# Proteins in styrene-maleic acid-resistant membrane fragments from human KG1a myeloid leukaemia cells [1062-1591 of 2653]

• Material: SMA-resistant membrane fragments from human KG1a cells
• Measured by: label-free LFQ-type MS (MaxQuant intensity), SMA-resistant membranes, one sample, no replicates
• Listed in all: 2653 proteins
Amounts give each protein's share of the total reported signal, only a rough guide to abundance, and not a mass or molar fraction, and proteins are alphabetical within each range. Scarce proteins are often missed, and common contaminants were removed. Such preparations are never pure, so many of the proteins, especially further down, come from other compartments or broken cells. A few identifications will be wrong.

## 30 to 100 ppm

| gene | known location |
| --- | --- |
| A0A1V0E3X7 |  |
| A8K719 |  |
| ABCD3 | peroxisome |
| ABCF2 |  |
| ABHD10 | mitochondrion |
| ACO1 | cytoplasm and cytosol |
| ACSL3 | mitochondrion and peroxisome |
| ADAM10 | cell membrane and Golgi |
| ADAR | cytoplasm and nucleus |
| ADI1 | cytoplasm and nucleus |
| ADK | nucleus and cytoplasm |
| ADRM1 | cytoplasm and nucleus |
| ADSL |  |
| AGTRAP | endoplasmic reticulum and Golgi |
| ALDH18A1 | mitochondrion |
| AMPD2 |  |
| ANXA5 |  |
| AP2M1 | cell membrane and membrane |
| AP3B1 | cytoplasmic vesicle and clathrin-coated vesicle membrane |
| APLP2 | cell membrane and nucleus |
| APOBEC3G | cytoplasm and nucleus |
| APP | cell membrane and membrane |
| ARF4 | Golgi and membrane |
| ARF6 | cytoplasm and cytosol |
| ARFGAP2 | cytoplasm and Golgi |
| ARHGAP1 | cytoplasm |
| ARHGAP15 | cytoplasm and membrane |
| ARMC6 |  |
| ARPC5L | cytoplasm and cytoskeleton |
| ATAD3B | mitochondrion |
| ATP13A1 | endoplasmic reticulum |
| ATP2B4 | cell membrane and cell projection |
| ATP5F1C | mitochondrion |
| ATP5F1D | mitochondrion |
| ATP5IF1 | mitochondrion |
| ATP5ME | mitochondrion |
| ATP5MG | mitochondrion |
| ATP5MK | mitochondrion |
| ATP5PB | mitochondrion |
| ATP5PF | mitochondrion |
| ATP6 |  |
| ATP6V0A1 | cytoplasmic vesicle and clathrin-coated vesicle membrane |
| ATP6V1E1 | apical cell membrane and cytoplasmic vesicle |
| ATP6V1H | cytoplasmic vesicle and clathrin-coated vesicle membrane |
| B4DH07 |  |
| B4DPV7 |  |
| B4DQ50 |  |
| B4E106 |  |
| BAG6 | cytoplasm and cytosol |
| BAX | mitochondrion and cytoplasm |
| BCCIP | nucleus and cytoplasm |
| BCL2 | mitochondrion and nucleus |
| BCR | postsynaptic density and cell projection |
| BIN1 | nucleus and cytoplasm |
| BLVRB | cytoplasm |
| BOLA2 | cytoplasm and nucleus |
| BRD4 | nucleus and chromosome |
| BZW1 |  |
| C6orf120 | secreted |
| CAMK2D | cell membrane and sarcolemma |
| CARHSP1 | cytoplasm and p-body |
| CCNYL1 | cell membrane |
| CD47 | cell membrane |
| CELF2 | nucleus and cytoplasm |
| CHAMP1 | nucleus and chromosome |
| CHCHD3 | mitochondrion and cytoplasm |
| CHEK1 | nucleus and chromosome |
| CHID1 | secreted and lysosome |
| CHMP4A | cytoplasmic vesicle membrane and late endosome membrane |
| CHMP6 | endomembrane system and endosome membrane |
| CHTOP | nucleus and nucleolus |
| CKAP5 | cytoplasm and cytoskeleton |
| CLPP | mitochondrion |
| CLTA | cytoplasmic vesicle membrane and membrane |
| CLTB | cytoplasmic vesicle membrane and membrane |
| CMPK1 | nucleus and cytoplasm |
| CNOT1 | cytoplasm and p-body |
| CNPY2 | endoplasmic reticulum |
| COA3 | mitochondrion |
| COMMD8 | cytoplasm and nucleus |
| COMT | cytoplasm and cell membrane |
| COPS4 | cytoplasm and nucleus |
| COPS8 | cytoplasm and nucleus |
| COX7A2L | mitochondrion |
| COX7C | mitochondrion |
| CPS1 | mitochondrion and nucleus |
| CPSF6 | nucleus and nucleoplasm |
| CRKL |  |
| CROCC | cytoplasm and cytoskeleton |
| CRYZ | cytoplasm |
| CSNK2B | nucleus |
| CTSC | lysosome |
| CUL4A |  |
| CYCS | mitochondrion |
| CYP51A1 | endoplasmic reticulum and microsome membrane |
| DCTPP1 | mitochondrion and nucleus |
| DCXR | membrane |
| DEF6 | cytoplasm and cell membrane |
| DEK | nucleus |
| DHFR | mitochondrion and cytoplasm |
| DKC1 | nucleus and nucleolus |
| DLD | mitochondrion and nucleus |
| DNAJB1 | cytoplasm and nucleus |
| DNAJB11 | endoplasmic reticulum |
| DNAJC7 | cytoplasm and nucleus |
| DNPH1 | cytoplasm and nucleus |
| DPY30 | nucleus and Golgi |
| DR1 | nucleus |
| DYNC1I2 | cytoplasm and cytoskeleton |
| ECHS1 |  |
| ECI1 | mitochondrion |
| ECPAS | endoplasmic reticulum and endosome |
| EIF2A |  |
| EIF3H | cytoplasm |
| EIF3K | nucleus and cytoplasm |
| EIF3M | cytoplasm |
| EIF6 | cytoplasm and nucleus |
| ELF1 | nucleus |
| EMD | nucleus |
| ENSA | cytoplasm |
| EPB41 | cytoplasm and cytoskeleton |
| ERCC4 | nucleus and chromosome |
| ERGIC1 | endoplasmic reticulum and Golgi |
| ERO1A | endoplasmic reticulum and Golgi |
| ERP44 | endoplasmic reticulum |
| ETFB | mitochondrion |
| FAH |  |
| FAM120A | cytoplasm and cell membrane |
| FAM162A | mitochondrion |
| FAM98B | nucleus and cytoplasm |
| FBL | nucleus and nucleolus |
| FKBP11 | membrane |
| FKBP15 | cytoplasm and cell projection |
| FLI1 | nucleus |
| FLII | nucleus and cytoplasm |
| FUBP3 | nucleus |
| G6PD | cytoplasm and cytosol |
| GALK1 |  |
| GATD3 | mitochondrion |
| GCDH | mitochondrion |
| GET3 | cytoplasm and endoplasmic reticulum |
| GLG1 | Golgi and cytoplasm |
| GLRX3 | cytoplasm and cytosol |
| GLRX5 | mitochondrion |
| GLS | mitochondrion and cytoplasm |
| GLUL | cytoplasm and cytosol |
| GNB2 | cytoplasm and perinuclear region |
| GOLGA8R |  |
| GOLIM4 | Golgi and endosome membrane |
| GORASP2 | Golgi and endoplasmic reticulum |
| GPX1 | cytoplasm and mitochondrion |
| GRPEL1 | mitochondrion |
| GRSF1 | mitochondrion and cytoplasm |
| GRWD1 | nucleus and nucleolus |
| GSDMD | cytoplasm and cytosol |
| GSR | mitochondrion and cytoplasm |
| GTF2F1 | nucleus |
| HCFC1 |  |
| HINT2 | mitochondrion |
| HK2 | mitochondrion and cytoplasm |
| HNRPA3 |  |
| HS2ST1 | Golgi |
| HSD17B11 | endoplasmic reticulum and lipid droplet |
| HSD17B4 | peroxisome |
| HSPB1 | cytoplasm and nucleus |
| IDH3A | mitochondrion |
| IL16 | secreted and cytoplasm |
| INF2 | cytoplasm and perinuclear region |
| IPO4 | cytoplasm and nucleus |
| IRF2BP2 | cytoplasm and nucleus |
| ITGA2B | membrane |
| ITGA5 | cell membrane and cell junction |
| KCNAB2 | cytoplasm and membrane |
| KLC1 | cell projection and growth cone |
| LAMP1 | lysosome and endosome membrane |
| LAMP2 | lysosome and endosome membrane |
| LAMTOR2 | late endosome membrane and lysosome |
| LAMTOR4 | lysosome |
| LAT2 | cell membrane |
| LEO1 | nucleus |
| LIG1 | nucleus |
| LMTK2 | membrane |
| LPCAT3 | endoplasmic reticulum |
| LSM1 | cytoplasm and p-body |
| LSM12 | cytoplasm |
| LSM14A | cytoplasm and p-body |
| LSM2 | nucleus |
| LUC7L |  |
| LUC7L3 | nucleus |
| LYPLA2 | cytoplasm |
| LYZ | secreted |
| MAP2K2 | cytoplasm and membrane |
| MAP4K4 |  |
| MAPK1 | cytoplasm and cytoskeleton |
| MAPK14 | cytoplasm and nucleus |
| MARK2 | cell membrane and cytoplasm |
| MARS1 | cytoplasm and cytosol |
| MDC1 | nucleus and chromosome |
| MDN1 | nucleus and nucleolus |
| ME2 | mitochondrion |
| MESD | endoplasmic reticulum |
| METAP2 | cytoplasm |
| MFAP1 | nucleus |
| MOB1A |  |
| MPRIP | cytoplasm and cytoskeleton |
| MRE11 | nucleus and chromosome |
| MRPS18B | mitochondrion |
| MRPS22 | mitochondrion |
| MRPS25 | mitochondrion |
| MRPS35 | mitochondrion |
| MRTO4 | nucleus and nucleolus |
| MSI2 | cytoplasm |
| MT-CO3 | mitochondrion |
| NADK2 | mitochondrion |
| NANS |  |
| NDUFA12 | mitochondrion |
| NDUFA2 | mitochondrion |
| NDUFA6 | mitochondrion |
| NDUFAB1 | mitochondrion |
| NDUFB6 | mitochondrion |
| NDUFB7 | mitochondrion |
| NDUFS6 | mitochondrion |
| NDUFS7 | mitochondrion |
| NDUFV2 | mitochondrion |
| NELFA | nucleus |
| NELFE | nucleus and chromosome |
| NIPSNAP2 | mitochondrion |
| NMT1 | cytoplasm and cytosol |
| NPC1 | late endosome membrane and lysosome |
| NRGN |  |
| NSUN2 | nucleus and nucleolus |
| NTNG2 | cell membrane |
| NUCKS1 | nucleus and chromosome |
| NUDCD1 | cytoplasm and nucleus |
| NUDT1 | cytoplasm and cytosol |
| OCIAD1 | endosome |
| OPA1 | mitochondrion |
| OSBPL8 | endoplasmic reticulum and nucleus |
| OSGEP | cytoplasm and nucleus |
| OXSR1 | cytoplasm |
| PACSIN2 | cytoplasm and cytoskeleton |
| PCBP2 | nucleus and cytoplasm |
| PCDH10 | cell membrane |
| PCNP | nucleus |
| PCYT1A | cytoplasm and cytosol |
| PDCD6 | endoplasmic reticulum and cytoplasmic vesicle |
| PDS5A | nucleus |
| PDS5B | nucleus |
| PFAS | cytoplasm |
| PFDN2 | nucleus and cytoplasm |
| PFDN5 | nucleus and cytoplasm |
| PFDN6 |  |
| PGAM5 | mitochondrion |
| PGM2 | cytoplasm and cytosol |
| PGRMC2 | membrane and nucleus |
| PICALM | cell membrane and membrane |
| PIGK | endoplasmic reticulum |
| PITPNB | Golgi and endoplasmic reticulum |
| PKN1 | cytoplasm and nucleus |
| PLAA | nucleus and cytoplasm |
| PLEC | cytoplasm and cytoskeleton |
| PLEK |  |
| PLGRKT | cell membrane |
| PML | nucleus and nucleoplasm |
| POLE3 | nucleus |
| POLR2B | nucleus |
| POLR2H | nucleus and nucleolus |
| POMP | cytoplasm and cytosol |
| PPA2 | mitochondrion |
| PPIH | nucleus and cytoplasm |
| PPM1F |  |
| PPME1 |  |
| PPP1R8 | nucleus and cytoplasm |
| PPP1R9B | cytoplasm and cytoskeleton |
| PPP4C | cytoplasm and nucleus |
| PPP4R3A | cytoplasm and cytoskeleton |
| PPP6R1 | cytoplasm |
| PPP6R3 | cytoplasm and nucleus |
| PRCP | lysosome |
| PRKAR2A | cytoplasm and cell membrane |
| PRP4K | nucleus and chromosome |
| PRPF4 | nucleus |
| PRPF40A | nucleus |
| PRRC2A |  |
| PRRC2C | cytoplasm and stress granule |
| PSMB5 | cytoplasm and nucleus |
| PSMB8 | cytoplasm and nucleus |
| PSMB9 | cytoplasm and nucleus |
| PSMD5 |  |
| PSMD9 |  |
| PSMF1 | cytoplasm and endoplasmic reticulum |
| PSMG1 | cytoplasm and endoplasmic reticulum |
| PTDSS1 | endoplasmic reticulum |
| PTGES3 | cytoplasm |
| PTPA | cytoplasm and nucleus |
| PTPRCAP | membrane |
| Q86U75 |  |
| RAB10 | cytoplasmic vesicle membrane and Golgi |
| RAB21 | endoplasmic reticulum and Golgi |
| RAB27A | membrane and melanosome |
| RAB27B | membrane and late endosome |
| RAB44 | cell membrane |
| RAB8A | cell membrane and Golgi |
| RAC1 | cell membrane and melanosome |
| RAD23A | nucleus |
| RALA | cell membrane and cleavage furrow |
| RBM17 | nucleus |
| RBX1 | cytoplasm and nucleus |
| RCN2 | endoplasmic reticulum |
| RCSD1 |  |
| RDH11 | endoplasmic reticulum |
| RER1 | Golgi |
| RFC2 | nucleus |
| RFC3 | nucleus |
| RNASEH2A | nucleus |
| RNASEH2C | nucleus |
| RNF2 | nucleus and cytoplasm |
| RNH1 | cytoplasm and nucleus |
| RPA1 | nucleus and pml body |
| RPA2 | nucleus and pml body |
| RPA3 | nucleus |
| RPL26L1 |  |
| RPL35A | cytoplasm |
| RPRD1B | nucleus |
| RPS6KA3 | nucleus and cytoplasm |
| RRM2 | cytoplasm and nucleus |
| RSF1 | nucleus |
| RTN3 | endoplasmic reticulum and Golgi |
| RUNX3 | nucleus and cytoplasm |
| S100A11 | cytoplasm and nucleus |
| SACM1L | endoplasmic reticulum and Golgi |
| SAFB2 | cytoplasm and nucleus |
| SAMSN1 | nucleus and cytoplasm |
| SAR1A | endoplasmic reticulum and Golgi |
| SARNP | nucleus |
| SARS2 | mitochondrion |
| SART1 | nucleus |
| SART3 | nucleus and nucleoplasm |
| SATB1 | nucleus and pml body |
| SCAMP2 | Golgi and recycling endosome membrane |
| SCYL1 | cytoplasm and cytoskeleton |
| SDHA | mitochondrion |
| SEC23A | cytoplasmic vesicle and copii-coated vesicle membrane |
| SEC24C | cytoplasmic vesicle and copii-coated vesicle membrane |
| SEC31A | cytoplasm and cytoplasmic vesicle |
| SEC61G | endoplasmic reticulum |
| SEC63 | endoplasmic reticulum |
| SEL1L | endoplasmic reticulum |
| SETD3 | cytoplasm and nucleus |
| SF3B6 | nucleus |
| SFXN3 | mitochondrion |
| SGTA | cytoplasm and nucleus |
| SH3BP1 | cell projection and cell junction |
| SH3GL1 | cytoplasm and early endosome membrane |
| SH3GLB1 | cytoplasm and Golgi |
| SLC25A11 | mitochondrion |
| SLC25A20 | mitochondrion |
| SLC25A24 | mitochondrion |
| SLC35B2 | Golgi |
| SLC35F2 | membrane |
| SLC9A6 | endosome membrane and recycling endosome membrane |
| SLMAP | cell membrane and sarcolemma |
| SMAP |  |
| SMARCA4 | nucleus |
| SMC2 | nucleus and cytoplasm |
| SMC3 | nucleus and chromosome |
| SMN1 | nucleus and gem |
| SMNDC1 | nucleus and cajal body |
| SMU1 | cytoplasm and nucleus |
| SNAPIN | membrane and cytoplasm |
| SNRNP40 | nucleus |
| SNRPA1 | nucleus |
| SNRPF | cytoplasm and cytosol |
| SNU13 | nucleus and nucleolus |
| SNW1 | nucleus |
| SNX1 | endosome membrane and Golgi |
| SNX3 | early endosome and cytoplasmic vesicle |
| SOD1 | cytoplasm and nucleus |
| SPCS3 | endoplasmic reticulum |
| SPTLC1 | endoplasmic reticulum |
| SRSF11 | nucleus |
| SSR1 | endoplasmic reticulum |
| STAT5A | cytoplasm and nucleus |
| STAU2 | cytoplasm and nucleus |
| STEAP3 | endosome membrane |
| STIM1 | cell membrane and endoplasmic reticulum |
| STING1 | endoplasmic reticulum and cytoplasm |
| STRAP | cytoplasm and nucleus |
| STX4 | cell membrane and cell projection |
| STX7 | early endosome membrane |
| SUMF2 | endoplasmic reticulum |
| SUPT5H | nucleus |
| SUPT6H | nucleus |
| SURF4 | endoplasmic reticulum and Golgi |
| SYNE1 | nucleus and cytoplasm |
| SYTL4 | membrane and cell membrane |
| TBC1D10C |  |
| TFAM | mitochondrion |
| TFG | endoplasmic reticulum |
| TIAL1 | nucleus and cytoplasm |
| TIMM50 | mitochondrion and nucleus |
| TIPRL | cytoplasm |
| TMED2 | cytoplasmic vesicle membrane and cytoplasmic vesicle |
| TMEM165 | Golgi |
| TMEM33 | endoplasmic reticulum and melanosome |
| TMEM43 | endoplasmic reticulum and nucleus |
| TMEM97 | rough endoplasmic reticulum membrane and nucleus |
| TMOD3 | cytoplasm and cytoskeleton |
| TMX2 | endoplasmic reticulum and mitochondrion |
| TNNT3 |  |
| TOMM6 | mitochondrion |
| TOR1AIP1 |  |
| TPD52L2 |  |
| TRA2A | nucleus |
| TRAM1 | endoplasmic reticulum |
| TRAP1 | mitochondrion |
| TRIM23 | cytoplasm and endomembrane system |
| TTN | cytoplasm and nucleus |
| TXLNA |  |
| TXNDC17 | cytoplasm |
| U2SURP | nucleus |
| UBA5 | cytoplasm and nucleus |
| UBE2M |  |
| UBR4 | cytoplasm and cytoskeleton |
| UCHL3 | cytoplasm |
| UFM1 | nucleus and cytoplasm |
| UGGT1 | endoplasmic reticulum |
| UGP2 |  |
| ULBP2/RAET1G/RAET1L | cell membrane and endoplasmic reticulum |
| UNC45A | cytoplasm and perinuclear region |
| UQCRB | mitochondrion |
| UROD | cytoplasm and cytosol |
| USO1 | cytoplasm and cytosol |
| USP10 | cytoplasm and nucleus |
| VPS26B | cytoplasm and membrane |
| VPS4B | late endosome membrane |
| VTA1 | cytoplasm and endosome membrane |
| VTI1B | early endosome membrane and late endosome membrane |
| WASH2P/WASH3P/WASHC1 | early endosome membrane and recycling endosome membrane |
| WASHC4 | early endosome |
| WDR82 | nucleus and chromosome |
| XPNPEP1 | cytoplasm and cytosol |
| YTHDF2 | cytoplasm and cytosol |
| YWHAH |  |
| ZC3H6 |  |
| ZC3HAV1 | cytoplasm and nucleus |
| ZMPSTE24 | endoplasmic reticulum and nucleus |
| ZNF326 | nucleus |
| ZPR1 | nucleus and nucleolus |
| ZW10 | cytoplasm and endoplasmic reticulum |

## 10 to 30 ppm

| gene | known location |
| --- | --- |
| ABI1 | cytoplasm and nucleus |
| ACADM | mitochondrion |
| ACTL6A | nucleus |
| AK4 | mitochondrion |
| AP1B1 | Golgi and cytoplasmic vesicle |
| ASF1B | nucleus and cytoplasm |
| ATP2C1 | Golgi |
| BTK | cytoplasm and cell membrane |
| C2orf88 | cell membrane |
| CCS | cytoplasm |
| CDO1 |  |
| CHMP2A | late endosome membrane and nucleus |
| CNPY3 | endoplasmic reticulum |
| CTBP2 | nucleus and synapse |
| CUL3 | nucleus and Golgi |
| CZIB |  |
| DNAJC1 | endoplasmic reticulum and nucleus |
| DRAP1 | nucleus |
| DYNLRB1/DYNLRB2 | cytoplasm and cytoskeleton |
| EEF1E1 | cytoplasm and cytosol |
| ELOB | nucleus |
| ENOPH1 | cytoplasm and nucleus |
| EXOSC4 | cytoplasm and nucleus |
| GHITM | mitochondrion |
| GNAQ | cell membrane and Golgi |
| GPHN | postsynaptic cell membrane and cell membrane |
| GPT2 |  |
| GSPT2 | cytoplasm |
| HMOX2 | microsome membrane and endoplasmic reticulum |
| KDM1A | nucleus and chromosome |
| KMT2C | nucleus |
| LCP2 | cytoplasm |
| LPCAT2 | endoplasmic reticulum and Golgi |
| MAPRE2 | cytoplasm and cytoskeleton |
| MRPL50 | mitochondrion |
| MTHFD1L | mitochondrion |
| MYH7 | cytoplasm and myofibril |
| MYL1 |  |
| NDUFA10 | mitochondrion |
| NPLOC4 | cytoplasm and cytosol |
| NUP50 | nucleus and nuclear pore complex |
| NUP62 | nucleus and nuclear pore complex |
| NUTF2 | cytoplasm and cytosol |
| PCYT2 |  |
| PDAP1 |  |
| PDE12 | mitochondrion |
| PDXDC1 |  |
| PHGDH |  |
| PMPCB | mitochondrion |
| PRKRA | cytoplasm and perinuclear region |
| PUM1 | cytoplasm and p-body |
| RAB32 | mitochondrion and cytoplasmic vesicle |
| RFC4 | nucleus |
| RHOG | cell membrane |
| RO60 | cytoplasm |
| RPIA |  |
| RTN4RL2 | cell membrane and membrane raft |
| SCAMP1 | Golgi and recycling endosome membrane |
| SCRN1 | cytoplasm |
| SEMA7A | cell membrane |
| SERPINB6 | cytoplasm |
| SF3A2 | nucleus |
| SLC25A1 | mitochondrion |
| SMAD2 | cytoplasm and nucleus |
| SMARCE1 | nucleus |
| SPCS2 | endoplasmic reticulum |
| SRP54 | nucleus and cytoplasm |
| SRPRA | endoplasmic reticulum |
| STX5 | endoplasmic reticulum and Golgi |
| TBL1XR1 | nucleus |
| TERF2IP | nucleus and cytoplasm |
| TM9SF4 | membrane and Golgi |
| TMA7 |  |
| TPM2 |  |
| TUBG1/TUBG2 | cytoplasm and cytoskeleton |
| UAP1 | cytoplasm and cytosol |
| UMPS |  |
| USP7 | nucleus and cytoplasm |
| ZC3H4 | chromosome |
| ZRANB2 | nucleus |